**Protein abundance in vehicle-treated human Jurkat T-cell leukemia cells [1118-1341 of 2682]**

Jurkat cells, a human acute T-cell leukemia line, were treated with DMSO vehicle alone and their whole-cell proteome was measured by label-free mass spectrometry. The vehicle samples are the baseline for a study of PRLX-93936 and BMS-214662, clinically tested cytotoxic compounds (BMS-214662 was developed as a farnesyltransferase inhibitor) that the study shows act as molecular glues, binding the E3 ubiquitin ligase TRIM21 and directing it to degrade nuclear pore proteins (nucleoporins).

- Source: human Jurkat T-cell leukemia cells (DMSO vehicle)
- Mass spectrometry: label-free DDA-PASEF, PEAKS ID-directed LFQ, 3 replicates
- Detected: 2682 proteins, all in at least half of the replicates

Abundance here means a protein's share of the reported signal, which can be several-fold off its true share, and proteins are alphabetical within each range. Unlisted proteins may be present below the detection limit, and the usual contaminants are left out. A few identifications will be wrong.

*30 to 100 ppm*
- ACBD7 (Acyl-CoA-binding domain-containing protein 7) [Q8N6N7]
- ACO1 (Cytoplasmic aconitate hydratase) [P21399]
- ADRM1 (Proteasomal ubiquitin receptor ADRM1) [Q16186]
- AFG3L2 (Mitochondrial inner membrane m-AAA protease component AFG3L2) [Q9Y4W6]
- ALDH5A1 (Succinate-semialdehyde dehydrogenase, mitochondrial) [P51649]
- ALKBH5 (RNA demethylase ALKBH5) [Q6P6C2]
- ANXA11 (Annexin A11) [P50995]
- ARPP19 (cAMP-regulated phosphoprotein 19) [P56211]
- ARRB2 (Beta-arrestin-2) [P32121]
- ASCC2 (Activating signal cointegrator 1 complex subunit 2) [Q9H1I8]
- ATG3 (Ubiquitin-like-conjugating enzyme ATG3) [Q9NT62]
- ATG4B (Cysteine protease ATG4B) [Q9Y4P1]
- ATP1B3 (Sodium/potassium-transporting ATPase subunit beta-3) [P54709]
- ATP5ME (ATP synthase F(0) complex subunit e, mitochondrial) [P56385]
- BCL7C (B-cell CLL/lymphoma 7 protein family member C) [Q8WUZ0]
- BDH2 (Dehydrogenase/reductase SDR family member 6) [Q9BUT1]
- BOP1 (Ribosome biogenesis protein BOP1) [Q14137]
- BUD31 (Protein BUD31 homolog) [P41223]
- C11orf98 (Uncharacterized protein C11orf98) [E9PRG8]
- CAPZA2 (F-actin-capping protein subunit alpha-2) [P47755]
- CASP3 (Caspase-3) [P42574]
- CAT (Catalase) [P04040]
- CCDC25 (Coiled-coil domain-containing protein 25) [Q86WR0]
- CCDC47 (PAT complex subunit CCDC47) [Q96A33]
- CCNA2 (Cyclin-A2) [P20248]
- CDC123 (Translation initiation factor eIF2 assembly protein) [O75794]
- CENPV (Centromere protein V) [Q7Z7K6]
- CETN3 (Centrin-3) [O15182]
- CFDP1 (Craniofacial development protein 1) [Q9UEE9]
- CHD1L (Chromodomain-helicase-DNA-binding protein 1-like) [Q86WJ1]
- CIRBP (Cold-inducible RNA-binding protein) [Q14011]
- CISD1 (CDGSH iron-sulfur domain-containing protein 1) [Q9NZ45]
- CLPX (ATP-dependent clpX-like chaperone, mitochondrial) [O76031]
- CLTB (Clathrin light chain B) [P09497]
- COX17 (Cytochrome c oxidase copper chaperone) [Q14061]
- COX4I1 (Cytochrome c oxidase subunit 4 isoform 1, mitochondrial) [P13073]
- CPNE3 (Copine-3) [O75131]
- CTR9 (RNA polymerase-associated protein CTR9 homolog) [Q6PD62]
- CYRIB (CYFIP-related Rac1 interactor B) [Q9NUQ9]
- DBNL (Drebrin-like protein) [Q9UJU6]
- DDT (D-dopachrome decarboxylase) [P30046]
- DDX23 (Probable ATP-dependent RNA helicase DDX23) [Q9BUQ8]
- DDX31 (ATP-dependent DNA helicase DDX31) [Q9H8H2]
- DDX47 (Probable ATP-dependent RNA helicase DDX47) [Q9H0S4]
- DDX50 (ATP-dependent RNA helicase DDX50) [Q9BQ39]
- DHPS (Deoxyhypusine synthase) [P49366]
- DNAJC2 (DnaJ homolog subfamily C member 2) [Q99543]
- DNAJC21 (DnaJ homolog subfamily C member 21) [Q5F1R6]
- DNTTIP2 (Deoxynucleotidyltransferase terminal-interacting protein 2) [Q5QJE6]
- DRG1 (Developmentally-regulated GTP-binding protein 1) [Q9Y295]
- DYNC1I2 (Cytoplasmic dynein 1 intermediate chain 2) [Q13409]
- EIF2AK2 (Interferon-induced, double-stranded RNA-activated protein kinase) [P19525]
- EIF3L (Eukaryotic translation initiation factor 3 subunit L) [Q9Y262]
- ERP29 (Endoplasmic reticulum resident protein 29) [P30040]
- ERP44 (Endoplasmic reticulum resident protein 44) [Q9BS26]
- ESYT1 (Extended synaptotagmin-1) [Q9BSJ8]
- ESYT2 (Extended synaptotagmin-2) [A0FGR8]
- ETS1 (Protein C-ets-1) [P14921]
- EXOC2 (Exocyst complex component 2) [Q96KP1]
- EXOSC10 (Exosome complex component 10) [Q01780]
- EZH2 (Histone-lysine N-methyltransferase EZH2) [Q15910]
- FAM114A2 (Protein FAM114A2) [Q9NRY5]
- FAM50A (Protein FAM50A) [Q14320]
- FYB1 (FYN-binding protein 1) [O15117]
- G3BP2 (Ras GTPase-activating protein-binding protein 2) [Q9UN86]
- GCLM (Glutamate--cysteine ligase regulatory subunit) [P48507]
- GFM1 (Elongation factor G, mitochondrial) [Q96RP9]
- GFUS (GDP-L-fucose synthase) [Q13630]
- GLUD1 (Glutamate dehydrogenase 1, mitochondrial) [P00367]
- GMPR2 (GMP reductase 2) [Q9P2T1]
- GPS1 (COP9 signalosome complex subunit 1) [Q13098]
- GSPT1 (Eukaryotic peptide chain release factor GTP-binding subunit ERF3A) [P15170]
- HINT2 (Adenosine 5'-monophosphoramidase HINT2) [Q9BX68]
- HMGN4 (High mobility group nucleosome-binding domain-containing protein 4) [O00479]
- HNRNPH3 (Heterogeneous nuclear ribonucleoprotein H3) [P31942]
- HOOK3 (Protein Hook homolog 3) [Q86VS8]
- HSPA14 (Heat shock 70 kDa protein 14) [Q0VDF9]
- IFT27 (Intraflagellar transport protein 27 homolog) [Q9BW83]
- IGF2BP3 (Insulin-like growth factor 2 mRNA-binding protein 3) [O00425]
- IK (Protein Red) [Q13123]
- INCENP (Inner centromere protein) [Q9NQS7]
- ISCA1 (Iron-sulfur cluster assembly 1 homolog, mitochondrial) [Q9BUE6]
- IST1 (IST1 homolog) [P53990]
- ITGA4 (Integrin alpha-4) [P13612]
- ITGB2 (Integrin beta-2) [P05107]
- KIF2A (Kinesin-like protein KIF2A) [O00139]
- KLC1 (Kinesin light chain 1) [Q07866]
- LARP4 (La-related protein 4) [Q71RC2]
- LCMT1 (Leucine carboxyl methyltransferase 1) [Q9UIC8]
- LCP2 (Lymphocyte cytosolic protein 2) [Q13094]
- MAP1S (Microtubule-associated protein 1S) [Q66K74]
- MAP2K1 (Dual specificity mitogen-activated protein kinase kinase 1) [Q02750]
- MAPKAPK3 (MAP kinase-activated protein kinase 3) [Q16644]
- MAT2B (Methionine adenosyltransferase 2 subunit beta) [Q9NZL9]
- MBNL2 (Muscleblind-like protein 2) [Q5VZF2]
- MED28 (Mediator of RNA polymerase II transcription subunit 28) [Q9H204]
- MFAP1 (Microfibrillar-associated protein 1) [P55081]
- MGMT (Methylated-DNA--protein-cysteine methyltransferase) [P16455]
- MICAL1 ([F-actin]-monooxygenase MICAL1) [Q8TDZ2]
- MPHOSPH10 (U3 small nucleolar ribonucleoprotein protein MPP10) [O00566]
- MPP1 (55 kDa erythrocyte membrane protein) [Q00013]
- MRPL1 (Large ribosomal subunit protein uL1m) [Q9BYD6]
- MRPL3 (Large ribosomal subunit protein uL3m) [P09001]
- MRPS31 (Small ribosomal subunit protein mS31) [Q92665]
- MSI2 (RNA-binding protein Musashi homolog 2) [Q96DH6]
- MTA1 (Metastasis-associated protein MTA1) [Q13330]
- MTREX (Exosome RNA helicase MTR4) [P42285]
- MTX2 (Metaxin-2) [O75431]
- MYBBP1A (Myb-binding protein 1A) [Q9BQG0]
- NANS (N-acetylneuraminate-9-phosphate synthase) [Q9NR45]
- NAPG (Gamma-soluble NSF attachment protein) [Q99747]
- NAXE (NAD(P)H-hydrate epimerase) [Q8NCW5]
- NDUFA10 (NADH dehydrogenase [ubiquinone] 1 alpha subcomplex subunit 10, mitochondrial) [O95299]
- NDUFA5 (NADH dehydrogenase [ubiquinone] 1 alpha subcomplex subunit 5) [Q16718]
- NEK7 (Serine/threonine-protein kinase Nek7) [Q8TDX7]
- NIP7 (60S ribosome subunit biogenesis protein NIP7 homolog) [Q9Y221]
- NISCH (Nischarin) [Q9Y2I1]
- NKRF (NF-kappa-B-repressing factor) [O15226]
- NOB1 (RNA-binding protein NOB1) [Q9ULX3]
- NOP16 (Nucleolar protein 16) [Q9Y3C1]
- NSFL1C (NSFL1 cofactor p47) [Q9UNZ2]
- NSRP1 (Nuclear speckle splicing regulatory protein 1) [Q9H0G5]
- NTPCR (Cancer-related nucleoside-triphosphatase) [Q9BSD7]
- NUFIP2 (FMR1-interacting protein NUFIP2) [Q7Z417]
- NUP188 (Nucleoporin NUP188) [Q5SRE5]
- PAFAH1B1 (Platelet-activating factor acetylhydrolase IB subunit beta) [P43034]
- PCBP1 (Poly(rC)-binding protein 1) [Q15365]
- PCNP (PEST proteolytic signal-containing nuclear protein) [Q8WW12]
- PDS5B (Sister chromatid cohesion protein PDS5 homolog B) [Q9NTI5]
- PES1 (Pescadillo homolog) [O00541]
- PFAS (Phosphoribosylformylglycinamidine synthase) [O15067]
- PGM1 (Phosphoglucomutase-1) [P36871]
- PIP4K2A (Phosphatidylinositol 5-phosphate 4-kinase type-2 alpha) [P48426]
- PITRM1 (Presequence protease, mitochondrial) [Q5JRX3]
- PKN1 (Serine/threonine-protein kinase N1) [Q16512]
- PLIN3 (Perilipin-3) [O60664]
- PMPCA (Mitochondrial-processing peptidase subunit alpha) [Q10713]
- PNPO (Pyridoxine-5'-phosphate oxidase) [Q9NVS9]
- PPA2 (Inorganic pyrophosphatase 2, mitochondrial) [Q9H2U2]
- PPAT (Amidophosphoribosyltransferase) [Q06203]
- PPP1R7 (Protein phosphatase 1 regulatory subunit 7) [Q15435]
- PPP2R1B (Serine/threonine-protein phosphatase 2A 65 kDa regulatory subunit A beta isoform) [P30154]
- PPP2R5D (Serine/threonine-protein phosphatase 2A 56 kDa regulatory subunit delta isoform) [Q14738]
- PPP5C (Serine/threonine-protein phosphatase 5) [P53041]
- PRDX6 (Peroxiredoxin-6) [P30041]
- PRPF3 (U4/U6 small nuclear ribonucleoprotein Prp3) [O43395]
- PRPF4 (U4/U6 small nuclear ribonucleoprotein Prp4) [O43172]
- PSMA5 (Proteasome subunit alpha type-5) [P28066]
- PSMB7 (Proteasome subunit beta type-7) [Q99436]
- PSMD13 (26S proteasome non-ATPase regulatory subunit 13) [Q9UNM6]
- PSMD14 (26S proteasome non-ATPase regulatory subunit 14) [O00487]
- PSMD2 (26S proteasome non-ATPase regulatory subunit 2) [Q13200]
- PSPC1 (Paraspeckle component 1) [Q8WXF1]
- PWP1 (Periodic tryptophan protein 1 homolog) [Q13610]
- PYCR2 (Pyrroline-5-carboxylate reductase 2) [Q96C36]
- QARS1 (Glutamine--tRNA ligase) [P47897]
- RAB14 (Ras-related protein Rab-14) [P61106]
- RAB1C (Putative Ras-related protein Rab-1C) [Q92928]
- RAB8B (Ras-related protein Rab-8B) [Q92930]
- RAD23A (UV excision repair protein RAD23 homolog A) [P54725]
- RAE1 (mRNA export factor RAE1) [P78406]
- RANBP3 (Ran-binding protein 3) [Q9H6Z4]
- RBM12 (RNA-binding protein 12) [Q9NTZ6]
- RBM34 (RNA-binding protein 34) [P42696]
- RDX (Radixin) [P35241]
- RGS10 (Regulator of G-protein signaling 10) [O43665]
- RNH1 (Ribonuclease inhibitor) [P13489]
- RO60 (RNA-binding protein RO60) [P10155]
- ROCK1 (Rho-associated protein kinase 1) [Q13464]
- ROCK2 (Rho-associated protein kinase 2) [O75116]
- RPA2 (Replication protein A 32 kDa subunit) [P15927]
- RPL9 (Large ribosomal subunit protein uL6) [P32969]
- RPS27L (Ribosomal protein eS27-like) [Q71UM5]
- RRP12 (RRP12-like protein) [Q5JTH9]
- RTF1 (RNA polymerase-associated protein RTF1 homolog) [Q92541]
- RTF2 (Replication termination factor 2) [Q9BY42]
- SAE1 (SUMO-activating enzyme subunit 1) [Q9UBE0]
- SCFD1 (Sec1 family domain-containing protein 1) [Q8WVM8]
- SCRN1 (Secernin-1) [Q12765]
- SDAD1 (Protein SDA1 homolog) [Q9NVU7]
- SEC13 (Protein SEC13 homolog) [P55735]
- SELENOH (Selenoprotein H) [Q8IZQ5]
- SERF2 (Small EDRK-rich factor 2) [P84101]
- SFXN1 (Sideroflexin-1) [Q9H9B4]
- SKP1 (S-phase kinase-associated protein 1) [P63208]
- SLC25A3 (Solute carrier family 25 member 3) [Q00325]
- SLK (STE20-like serine/threonine-protein kinase) [Q9H2G2]
- SLX9 (Ribosome biogenesis protein SLX9 homolog) [Q9NSI2]
- SNRNP40 (U5 small nuclear ribonucleoprotein 40 kDa protein) [Q96DI7]
- SNX12 (Sorting nexin-12) [Q9UMY4]
- SOD2 (Superoxide dismutase [Mn], mitochondrial) [P04179]
- SOX4 (Transcription factor SOX-4) [Q06945]
- SP3 (Transcription factor Sp3) [Q02447]
- SRP54 (Signal recognition particle subunit SRP54) [P61011]
- SSR4 (Translocon-associated protein subunit delta) [P51571]
- STK39 (STE20/SPS1-related proline-alanine-rich protein kinase) [Q9UEW8]
- SUCLG1 (Succinate--CoA ligase [ADP/GDP-forming] subunit alpha, mitochondrial) [P53597]
- SUGP2 (SURP and G-patch domain-containing protein 2) [Q8IX01]
- SUPT4H1 (Transcription elongation factor SPT4) [P63272]
- SUPT5H (Transcription elongation factor SPT5) [O00267]
- TACO1 (Translational activator of cytochrome c oxidase 1) [Q9BSH4]
- TBCE (Tubulin-specific chaperone E) [Q15813]
- THOP1 (Thimet oligopeptidase) [P52888]
- TIMM13 (Mitochondrial import inner membrane translocase subunit Tim13) [Q9Y5L4]
- TMOD3 (Tropomodulin-3) [Q9NYL9]
- TRIM26 (Tripartite motif-containing protein 26) [Q12899]
- TSN (Translin) [Q15631]
- TUBB4A (Tubulin beta-4A chain) [P04350]
- UAP1 (UDP-N-acetylhexosamine pyrophosphorylase) [Q16222]
- UBE2K (Ubiquitin-conjugating enzyme E2 K) [P61086]
- UBE2N (Ubiquitin-conjugating enzyme E2 N) [P61088]
- UBE2V1 (Ubiquitin-conjugating enzyme E2 variant 1) [Q13404]
- UCHL5 (Ubiquitin carboxyl-terminal hydrolase isozyme L5) [Q9Y5K5]
- UGP2 (UTP--glucose-1-phosphate uridylyltransferase) [Q16851]
- UNC119B (Protein unc-119 homolog B) [A6NIH7]
- USP10 (Ubiquitin carboxyl-terminal hydrolase 10) [Q14694]
- UTP20 (Small subunit processome component 20 homolog) [O75691]
- VPS29 (Vacuolar protein sorting-associated protein 29) [Q9UBQ0]
- WDHD1 (WD repeat and HMG-box DNA-binding protein 1) [O75717]
- WDR74 (WD repeat-containing protein 74) [Q6RFH5]
- YTHDF1 (YTH domain-containing family protein 1) [Q9BYJ9]
- YTHDF3 (YTH domain-containing family protein 3) [Q7Z739]
- ZC3H11A (Zinc finger CCCH domain-containing protein 11A) [O75152]
- ZFR (Zinc finger RNA-binding protein) [Q96KR1]